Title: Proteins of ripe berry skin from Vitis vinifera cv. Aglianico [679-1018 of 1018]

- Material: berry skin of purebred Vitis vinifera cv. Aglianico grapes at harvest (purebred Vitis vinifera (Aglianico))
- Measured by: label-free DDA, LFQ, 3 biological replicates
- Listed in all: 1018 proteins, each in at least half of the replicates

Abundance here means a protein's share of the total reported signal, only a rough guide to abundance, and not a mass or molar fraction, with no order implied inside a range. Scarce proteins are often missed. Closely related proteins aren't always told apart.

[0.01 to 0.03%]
- CCD1 (9,10[9,10]carotenoid cleavage dioxygenase)
- GV-ADH1 (Alcohol dehydrogenase 1)
- THI1-1 (Thiamine thiazole synthase 1, chloroplastic)
- VITISV_000576 (Isovaleryl-CoA dehydrogenase, mitochondrial)
- VITISV_003251 (Pectinesterase)
- VITISV_003948 (NAD-dependent epimerase/dehydratase domain-containing protein)
- VITISV_008189 (Enoyl reductase (ER) domain-containing protein)
- VITISV_010724 (Clp R domain-containing protein)
- VITISV_012719 (inorganic diphosphatase)
- VITISV_018795 (Mitochondrial pyruvate carrier)
- VITISV_019712 (Acetyl-coenzyme A synthetase)
- VITISV_021998 (Uncharacterized protein)
- VITISV_023449 (EF-hand domain-containing protein)
- VITISV_024712 (Protein EXORDIUM-like 2)
- VITISV_026975 (Pyruvate kinase)
- VITISV_027853 (Protein FLX-like 3)
- VITISV_030014 (3-oxoacyl-[acyl-carrier-protein] synthase)
- VITISV_032016 (Glycine cleavage system P protein)
- VITISV_034236 (Late embryogenesis abundant protein LEA-2 subgroup domain-containing protein)
- VITISV_036569 (Ricin B lectin domain-containing protein)
- VITISV_037833 (Carbonic anhydrase)
- VITISV_037862 (leucine--tRNA ligase)
- VITISV_039858 (60S ribosomal protein L3)
- VITISV_040294 (NADP-dependent oxidoreductase domain-containing protein)
- VITISV_040459 (Peptidyl-prolyl cis-trans isomerase)
- VITISV_040920 (40S ribosomal protein S27)
- VITISV_043237 (Peptidase A1 domain-containing protein)
- VITISV_043977 (Cytochrome b561 and DOMON domain-containing protein)
- VIT_00s0203g00200 (UspA domain-containing protein)
- VIT_00s0211g00120 (Serine hydroxymethyltransferase)
- VIT_00s0283g00030 (Calnexin-like 1)
- VIT_00s0317g00130 (60S ribosomal protein L35)
- VIT_00s0323g00080 (Elongation factor G, chloroplastic)
- VIT_00s0370g00020 (Clathrin light chain)
- VIT_00s0371g00050 (Mannitol dehydrogenase 1)
- VIT_00s0769g00010 (Peptidylprolyl isomerase)
- VIT_01s0011g01050 (EGF-like calcium-binding domain-containing protein)
- VIT_01s0011g01820 (KOW domain-containing protein)
- VIT_01s0011g06460 (NADP-dependent oxidoreductase domain-containing protein)
- VIT_01s0026g00240 (spermidine synthase)
- VIT_01s0127g00260 (ATP citrate synthase)
- VIT_01s0146g00070 (Ketoreductase domain-containing protein)
- VIT_02s0012g01250 (Mitochondrial carnitine/acylcarnitine carrier-like protein)
- VIT_02s0012g02050 (Plastid lipid-associated protein/fibrillin conserved domain-containing protein)
- VIT_02s0012g02810 (Cytochrome P450 CYP76Y2)
- VIT_02s0025g00100 (Beta-adaptin-like protein)
- VIT_02s0025g02340 (UBX domain-containing protein)
- VIT_02s0025g02780 (60S acidic ribosomal protein P1)
- VIT_02s0025g03530 (Glutamate--cysteine ligase, chloroplastic)
- VIT_02s0025g04250 (Thaumatin-like protein)
- VIT_02s0025g04290 (Thaumatin-like protein)
- VIT_02s0025g04310 (Thaumatin-like protein)
- VIT_02s0025g04610 (NAD(P)-binding domain-containing protein)
- VIT_02s0087g00770 (ABC transporter E family member 2)
- VIT_03s0017g01240 (Uncharacterized protein)
- VIT_03s0038g00720 (NADH dehydrogenase [ubiquinone] 1 beta subcomplex subunit 9)
- VIT_03s0038g02130 (Uncharacterized protein)
- VIT_03s0038g02830 (Transportin-1)
- VIT_03s0038g03430 (Expansin-like A2)
- VIT_03s0038g04270 (STI1/HOP DP domain-containing protein)
- VIT_03s0038g04750 (UspA domain-containing protein)
- VIT_03s0063g00050 (Glycosyltransferase)
- VIT_03s0088g01170 (Proline iminopeptidase)
- VIT_03s0180g00130 (D-3-phosphoglycerate dehydrogenase)
- VIT_04s0008g00630 (Vacuolar protein sorting-associated protein 32-like 2)
- VIT_04s0008g00830 (NADH:ubiquinone oxidoreductase-like 20kDa subunit domain-containing protein)
- VIT_04s0008g02720 (Uncharacterized protein)
- VIT_04s0008g05650 (Vesicle-associated membrane protein 711)
- VIT_04s0008g06720 (protein-serine/threonine phosphatase)
- VIT_04s0023g00820 (ER membrane protein complex subunit 10)
- VIT_04s0023g03170 (GDP-mannose 4,6-dehydratase)
- VIT_04s0044g01000 (pectinesterase)
- VIT_04s0210g00180 (Isopropylmalate dehydrogenase-like domain-containing protein)
- VIT_05s0020g00490 (ADP-ribosylation factor)
- VIT_05s0020g03080 (Long-chain-fatty-acid--CoA ligase)
- VIT_05s0020g04150 (GOLD domain-containing protein)
- VIT_05s0020g04590 (acylaminoacyl-peptidase)
- VIT_05s0029g01090 (Probable glucan 1,3-alpha-glucosidase)
- VIT_05s0049g01120 (Glutathione S-transferase)
- VIT_05s0062g00130 (Protein transport protein SEC23)
- VIT_05s0062g01180 (Importin N-terminal domain-containing protein)
- VIT_05s0077g01940 (Acyl-CoA dehydrogenase IBR3)
- VIT_05s0094g01110 (ACT domain-containing protein)
- VIT_05s0094g01490 (6,7-dimethyl-8-ribityllumazine synthase)
- VIT_05s0124g00020 (Isocitrate lyase)
- VIT_06s0004g00500 (TOG domain-containing protein)
- VIT_06s0004g07150 (40S ribosomal protein S4)
- VIT_06s0009g03740 (alanine--glyoxylate transaminase)
- VIT_06s0061g01120 (UDP-glucuronate decarboxylase)
- VIT_06s0080g00310 (AB hydrolase-1 domain-containing protein)
- VIT_06s0080g01230 (DnaJ protein-like)
- VIT_07s0005g02620 (proline--tRNA ligase)
- VIT_07s0005g04920 (Photosystem I reaction center subunit IV B, chloroplastic)
- VIT_07s0031g02480 (Beta-galactosidase)
- VIT_07s0141g00520 (Carboxypeptidase)
- VIT_07s0141g00710 (40S ribosomal protein S15)
- VIT_08s0007g03620 (60S acidic ribosomal protein P2B)
- VIT_08s0007g07530 (NADPH-dependent aldehyde reductase-like protein, chloroplastic)
- VIT_08s0007g08690 (HP domain-containing protein)
- VIT_08s0040g02130 (t-SNARE coiled-coil homology domain-containing protein)
- VIT_08s0040g02420 (40S ribosomal protein S23)
- VIT_08s0056g00810 (GrpE protein homolog)
- VIT_08s0058g00410 (Ferritin)
- VIT_08s0058g01360 (EGF-like calcium-binding domain-containing protein)
- VIT_09s0002g02140 (Transmembrane 9 superfamily member)
- VIT_09s0002g02630 (Peptidase M20 dimerisation domain-containing protein)
- VIT_09s0002g05950 (Cytochrome c domain-containing protein)
- VIT_09s0018g01600 (Nudix hydrolase domain-containing protein)
- VIT_09s0018g01940 (Pyruvate dehydrogenase E1 component subunit alpha)
- VIT_10s0003g03180 (Phospho-N-acetylmuramoyl-pentapeptide-transferase-like)
- VIT_10s0116g01660 (Lactoylglutathione lyase)
- VIT_10s0405g00030 (Inositol-1-monophosphatase)
- VIT_11s0016g00290 (Pectinesterase)
- VIT_11s0016g02990 (arginine--tRNA ligase)
- VIT_11s0016g03690 (Uncharacterized protein)
- VIT_11s0052g00660 (Glucose-6-phosphate 1-epimerase)
- VIT_12s0028g01260 (V-type proton ATPase subunit D)
- VIT_12s0055g01100 (3-hydroxyacyl-[acyl-carrier-protein] dehydratase)
- VIT_12s0057g01470 (Ras-related protein RABB1c)
- VIT_12s0178g00200 (Actin-101)
- VIT_13s0019g02360 (Delta-1-pyrroline-5-carboxylate synthase)
- VIT_13s0019g03350 (Sedoheptulose-1,7-bisphosphatase, chloroplastic)
- VIT_13s0019g04370 (phosphoglucomutase (alpha-D-glucose-1,6-bisphosphate-dependent))
- VIT_13s0067g01290 (Clathrin heavy chain)
- VIT_13s0067g01710 (S1 motif domain-containing protein)
- VIT_13s0084g00050 (Cysteine proteinase inhibitor)
- VIT_13s0106g00620 (Scaffold protein Nfu/NifU N-terminal domain-containing protein)
- VIT_14s0030g01720 (ChrR-like cupin domain-containing protein)
- VIT_14s0030g02170 (EF-hand domain-containing protein)
- VIT_14s0060g00120 (Germin-like protein 2)
- VIT_14s0060g02310 (Large ribosomal subunit protein eL22)
- VIT_14s0066g00450 (Altered inheritance of mitochondria protein 32)
- VIT_14s0066g01410 (peptidylprolyl isomerase)
- VIT_14s0066g02380 (Protein transport protein SEC13-like B)
- VIT_14s0068g00220 (Eukaryotic translation initiation factor 3 subunit M)
- VIT_14s0108g01560 (Alpha-1,4 glucan phosphorylase)
- VIT_14s0128g00480 (Eukaryotic translation initiation factor 3 subunit J)
- VIT_15s0021g00920 (ATP synthase subunit delta', mitochondrial)
- VIT_15s0021g01000 (60S ribosomal protein L37a)
- VIT_15s0021g02050 (Phosphoglycerate mutase-like protein 1)
- VIT_15s0021g02480 (Ribosomal protein L15)
- VIT_15s0045g01310 (UMP-CMP kinase)
- VIT_15s0048g00960 (Transducin beta-like protein 2)
- VIT_15s0048g01890 (Peroxisomal membrane protein 11C)
- VIT_16s0039g00990 (glutathione transferase)
- VIT_16s0039g01610 (V-type proton ATPase subunit H)
- VIT_16s0039g02180 (NADH dehydrogenase [ubiquinone] 1 alpha subcomplex subunit 12)
- VIT_16s0050g00490 (Tripeptidyl-peptidase 2)
- VIT_16s0050g00610 (60S ribosomal protein L36)
- VIT_16s0050g00870 (C2 domain-containing protein)
- VIT_16s0050g01490 (Uncharacterized protein)
- VIT_16s0100g00650 (TRASH domain-containing protein)
- VIT_17s0000g01740 (Putative aspartyl aminopeptidase)
- VIT_17s0000g04750 (UDP-glycosyltransferase 89B1)
- VIT_17s0000g05650 (DUF1118 domain-containing protein)
- VIT_17s0000g05680 (Band 7 domain-containing protein)
- VIT_17s0000g08140 (non-specific serine/threonine protein kinase)
- VIT_17s0000g08840 (Trans-2-enoyl-CoA reductase, mitochondrial)
- VIT_17s0000g09780 (peptide-methionine (S)-S-oxide reductase)
- VIT_17s0053g00140 (dolichyl-diphosphooligosaccharide--protein glycotransferase)
- VIT_18s0001g00190 (AAA+ ATPase domain-containing protein)
- VIT_18s0001g03230 (N-acyl-L-amino-acid amidohydrolase)
- VIT_18s0001g05810 (Mitochondrial cytochrome c)
- VIT_18s0001g07100 (NAD(P)H-hydrate epimerase)
- VIT_18s0001g09400 (Cytochrome B5 isoform D)
- VIT_18s0001g09570 (NADP-dependent oxidoreductase domain-containing protein)
- VIT_18s0001g14360 (Tubulin beta chain)
- VIT_18s0001g14630 (Synaptotagmin-2)
- VIT_18s0075g00210 (Thioredoxin domain-containing protein)
- VIT_18s0089g00410 (Sucrose-phosphate synthase)
- VIT_18s0164g00030 (ATP synthase delta chain, chloroplastic)
- VIT_19s0014g01020 (Protein transport protein Sec61 subunit alpha)
- VIT_19s0014g01550 (MORF/ORRM1/DAG-like MORF domain-containing protein)
- VIT_19s0014g01570 (RRM domain-containing protein)
- VIT_19s0014g02480 (Probable bifunctional methylthioribulose-1-phosphate dehydratase/enolase-phosphatase E1 1)
- VIT_19s0014g03920 (Ubiquitin carboxyl-terminal hydrolase)

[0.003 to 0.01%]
- ANAT (Anthocyanin acyltransferase)
- DFR (Dihydroflavonol 4-reductase)
- GT2 (Glycosyltransferase)
- PAL (Phenylalanine ammonia-lyase)
- PsbP2 (Putative oxygen evolving enhancer protein)
- SRP (Stress-related protein)
- UVR1 (UV-B receptor 1)
- VITISV_001328 (Isocitrate dehydrogenase)
- VITISV_002196 (Annexin)
- VITISV_004873 (Polyadenylate-binding protein)
- VITISV_012280 (Chaperone protein ClpB1)
- VITISV_017917 (NADH:flavin oxidoreductase/NADH oxidase N-terminal domain-containing protein)
- VITISV_018854 (Prohibitin)
- VITISV_023769 (Probable N-acetyl-gamma-glutamyl-phosphate reductase, chloroplastic)
- VITISV_027247 (25.3 kDa vesicle transport protein)
- VITISV_028913 (Osmotin-like protein)
- VITISV_030019 (Urease accessory protein G)
- VITISV_033523 (PB1 domain-containing protein)
- VITISV_034450 (Asparagine synthetase [glutamine-hydrolyzing])
- VITISV_034708 (Peroxidase)
- VITISV_035368 (Ras-related protein RIC2)
- VITISV_036396 (NADH dehydrogenase [ubiquinone] flavoprotein 2, mitochondrial)
- VITISV_037263 (Alpha/beta hydrolase fold-3 domain-containing protein)
- VITISV_037692 (Arginine biosynthesis bifunctional protein ArgJ, chloroplastic)
- VITISV_044129 (Aldehyde dehydrogenase)
- VIT_00s0179g00300 (MPBQ/MBSQ family SAM-binding methyltransferase profile domain-containing protein)
- VIT_00s0220g00130 (Enoyl reductase (ER) domain-containing protein)
- VIT_00s0264g00100 (Phospholipase D)
- VIT_00s0301g00030 (Secretory carrier-associated membrane protein)
- VIT_00s0601g00030 (ADP-ribosylation factor-like protein 8a)
- VIT_00s0615g00030 (mannitol dehydrogenase)
- VIT_00s1389g00010 (Enoyl reductase (ER) domain-containing protein)
- VIT_01s0011g04490 (ATP synthase subunit beta)
- VIT_01s0011g04520 (BRO1 domain-containing protein)
- VIT_01s0011g04990 (Protein groES)
- VIT_01s0011g06540 (Transmembrane 9 superfamily member)
- VIT_01s0026g00310 (AP-1 complex subunit gamma)
- VIT_01s0026g01340 (Glutathione S-transferase)
- VIT_02s0012g01900 (NAD(P)-binding domain-containing protein)
- VIT_02s0025g01460 (Uncharacterized protein)
- VIT_02s0025g01500 (Nucleoside diphosphate kinase)
- VIT_02s0033g01120 (Methyltransferase)
- VIT_02s0033g01330 (ACB domain-containing protein)
- VIT_03s0038g01820 (Translocon-associated protein subunit alpha)
- VIT_03s0063g00810 (Alpha/beta hydrolase fold-3 domain-containing protein)
- VIT_03s0063g02420 (Ras-related protein Rab7)
- VIT_03s0063g02500 (Adenylyl cyclase-associated protein)
- VIT_03s0088g01290 (inorganic diphosphatase)
- VIT_04s0008g01000 (RNA helicase)
- VIT_04s0008g02850 (Proteasome subunit beta)
- VIT_04s0008g02920 (Desiccation-related protein PCC13-62)
- VIT_04s0008g04410 (Heat shock 70 kDa protein 17)
- VIT_04s0008g06870 (Putative steroid-binding protein 3)
- VIT_04s0023g03010 (Fructose-bisphosphate aldolase)
- VIT_04s0023g03190 (Peptidyl-prolyl cis-trans isomerase)
- VIT_04s0023g03510 (Ferredoxin--NADP reductase, chloroplastic)
- VIT_04s0023g03520 (Cold shock domain-containing protein 3)
- VIT_04s0044g00220 (FAD-binding domain-containing protein)
- VIT_04s0044g01140 (RRM domain-containing protein)
- VIT_04s0069g00860 (Uncharacterized protein)
- VIT_05s0020g03170 (Lipoxygenase)
- VIT_05s0029g01370 (UBA domain-containing protein)
- VIT_05s0049g01770 (Eukaryotic translation initiation factor isoform 4E)
- VIT_05s0062g01080 (Eukaryotic translation initiation factor 3 subunit H)
- VIT_05s0077g01990 (soluble epoxide hydrolase)
- VIT_05s0094g00900 (Mitogen-activated protein kinase)
- VIT_05s0102g00710 (fructokinase)
- VIT_05s0124g00360 (non-specific protein-tyrosine kinase)
- VIT_06s0004g00140 (Glucosidase 2 subunit beta)
- VIT_06s0004g03020 (Beta-galactosidase)
- VIT_06s0004g03540 (Mitogen-activated protein kinase)
- VIT_06s0004g05180 (Ribulose bisphosphate carboxylase/oxygenase activase, chloroplastic)
- VIT_06s0004g05230 (NAD(P)-binding domain-containing protein)
- VIT_06s0004g05730 (Uncharacterized protein)
- VIT_06s0004g07660 (alanine--glyoxylate transaminase)
- VIT_06s0004g08180 (Eukaryotic translation initiation factor 2 subunit beta)
- VIT_06s0009g02230 (Cysteine proteinase inhibitor)
- VIT_06s0009g03520 (Signal peptide peptidase)
- VIT_07s0005g00010 (glutathione transferase)
- VIT_07s0005g00490 (UDP-glucuronate decarboxylase)
- VIT_07s0005g02010 (Nitrogen regulatory protein P-II-like)
- VIT_07s0005g04300 (G3BP-like protein)
- VIT_07s0005g04970 (NADH dehydrogenase [ubiquinone] 1 alpha subcomplex subunit 13)
- VIT_07s0031g00050 (Uncharacterized protein)
- VIT_07s0129g00490 (Subtilisin-like protease SBT1.7)
- VIT_07s0130g00320 (Alpha/beta hydrolase fold-3 domain-containing protein)
- VIT_08s0007g03690 (Inosine nucleosidase)
- VIT_08s0007g04520 (Nicotinate N-methyltransferase 1)
- VIT_08s0058g00870 (Protein LURP-one-related 15)
- VIT_08s0058g01350 (Protein fatty acid export 3, chloroplastic)
- VIT_09s0002g01630 (Band 7 domain-containing protein)
- VIT_09s0002g02600 (ESCRT-related protein CHMP1A)
- VIT_09s0002g03200 (Complex III subunit II)
- VIT_09s0002g03250 (Profilin)
- VIT_09s0002g06790 (26.5 kDa heat shock protein, mitochondrial)
- VIT_09s0002g07880 (H(+)-exporting diphosphatase)
- VIT_10s0003g00260 (J domain-containing protein)
- VIT_10s0003g05630 (Coatomer subunit epsilon)
- VIT_10s0042g00950 (Succinate--CoA ligase)
- VIT_11s0016g01870 (Acetyltransferase component of pyruvate dehydrogenase complex)
- VIT_11s0016g02200 (Beta-galactosidase)
- VIT_11s0016g02950 (Profilin)
- VIT_11s0016g05580 (MBD domain-containing protein)
- VIT_11s0037g00070 (NADP-dependent glyceraldehyde-3-phosphate dehydrogenase)
- VIT_11s0037g00490 (MI domain-containing protein)
- VIT_11s0037g00930 (GDP-L-fucose synthase)
- VIT_11s0118g00230 (Synaptotagmin-5)
- VIT_12s0028g00350 (T-complex protein 1 subunit epsilon)
- VIT_12s0028g00410 (PPM-type phosphatase domain-containing protein)
- VIT_12s0035g01910 (SHSP domain-containing protein)
- VIT_12s0055g00780 (Vacuolar protein sorting-associated protein 20-like 2)
- VIT_12s0057g00010 (diacylglycerol kinase)
- VIT_12s0057g01240 (indole-3-glycerol-phosphate synthase)
- VIT_12s0059g01310 (Small ubiquitin-related modifier)
- VIT_12s0142g00180 (Peroxisomal and mitochondrial division factor 2)
- VIT_13s0019g02890 (Glycosyltransferase)
- VIT_13s0064g01260 (DRT100-like protein)
- VIT_13s0067g00180 (hydroxyacylglutathione hydrolase)
- VIT_13s0067g01780 (Multiple inositol polyphosphate phosphatase 1)
- VIT_13s0073g00250 (Uricase)
- VIT_14s0006g00630 (GST N-terminal domain-containing protein)
- VIT_14s0060g00110 (glutamate--tRNA ligase)
- VIT_14s0060g00900 (DUF538 domain-containing protein)
- VIT_14s0066g00800 (DUF1421 domain-containing protein)
- VIT_14s0068g02030 (Mitochondrial import receptor subunit TOM20)
- VIT_14s0083g01010 (DSBA-like thioredoxin domain-containing protein)
- VIT_14s0108g01370 (Saccharopine dehydrogenase NADP binding domain-containing protein)
- VIT_14s0108g01390 (RING-type E3 ubiquitin transferase)
- VIT_14s0128g00100 (FAM86 N-terminal domain-containing protein)
- VIT_14s0171g00400 (Amino acid transporter transmembrane domain-containing protein)
- VIT_14s0171g00430 (Prohibitin)
- VIT_15s0045g00380 (Non-specific phospholipase C3)
- VIT_15s0046g00300 (Exportin-2)
- VIT_15s0048g01750 (Fasciclin-like arabinogalactan protein 10)
- VIT_16s0013g00520 (GTP-binding protein YPTM2)
- VIT_16s0022g00510 (23.6 kDa heat shock protein, mitochondrial)
- VIT_16s0022g02100 (Embryo-specific protein ATS3B)
- VIT_16s0050g00080 (Remorin)
- VIT_16s0050g00600 (SLH domain-containing protein)
- VIT_17s0000g02140 (Ketose-bisphosphate aldolase class-II family protein)
- VIT_17s0000g03990 (Protein aspartic protease in guard cell 1)
- VIT_17s0000g04890 (D-aminoacyl-tRNA deacylase)
- VIT_17s0000g07450 (glycerophosphodiester phosphodiesterase)
- VIT_17s0000g08410 (Peroxisomal membrane protein PEX14)
- VIT_18s0001g00180 (non-specific serine/threonine protein kinase)
- VIT_18s0001g03580 (Ubiquitin-fold modifier 1)
- VIT_18s0001g05180 (Fibronectin type III-like domain-containing protein)
- VIT_18s0001g07280 (Glucose-6-phosphate isomerase)
- VIT_18s0001g09220 (adenine phosphoribosyltransferase)
- VIT_18s0001g11140 (Peptidase S9 prolyl oligopeptidase catalytic domain-containing protein)
- VIT_18s0001g12390 (glucan endo-1,3-beta-D-glucosidase)
- VIT_19s0014g01890 (Enoyl reductase (ER) domain-containing protein)
- VIT_19s0093g00510 ((S)-2-hydroxy-acid oxidase)
- VIT_19s0177g00320 (Chloroplastic lipocalin)

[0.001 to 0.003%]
- VIT_03s0038g04510 (AAA+ ATPase domain-containing protein)
- VIT_03s0063g00780 (Alpha/beta hydrolase fold-3 domain-containing protein)
- VIT_04s0023g00410 (Photosystem I reaction center subunit XI, chloroplastic)
- VIT_11s0118g00370 (Fe2OG dioxygenase domain-containing protein)
- VIT_13s0019g02090 (Thylakoid lumenal 15 kDa protein 1, chloroplastic)
- VIT_14s0060g01920 (PUA domain-containing protein)
- VIT_18s0001g07230 (Protein CutA, chloroplastic)
- VIT_18s0001g09460 (Snakin-1)

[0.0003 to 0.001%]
- VIT_03s0038g04560 (40S ribosomal protein S25)
- VIT_13s0156g00640 (non-specific serine/threonine protein kinase)